Rattus norvegicus Hpgd, 15-hydroxyprostaglandin dehydrogenase [NAD(+)]

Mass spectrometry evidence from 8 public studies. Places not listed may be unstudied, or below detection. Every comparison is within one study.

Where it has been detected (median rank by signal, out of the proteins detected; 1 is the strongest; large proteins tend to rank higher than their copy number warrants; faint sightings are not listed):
* colon [rank 1200 of 1800 (1 study)]
* lung [rank 2200 of 5100 (3 studies, 1600 to 3200)]
* kidney [rank 3200 of 7300 (3 studies, 3200 to 5300)]
* INS-1E cells [rank 6800 of 10000 (1 study)]

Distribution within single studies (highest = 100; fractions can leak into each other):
* lung 100, kidney 57, testis 26

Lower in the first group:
* colonic epithelial cells isolated from male Wistar Munich rats; bile acid diet (1% w/w, 10 days) vs control diet: 1.3-fold (n=5)

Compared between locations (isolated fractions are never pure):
* Rattus norvegicus INS-1E cells; cytoplasm vs total lysate: 2.5-fold higher (n=3)
* Rattus norvegicus; lung vs kidney: 1.6-fold higher (n=4)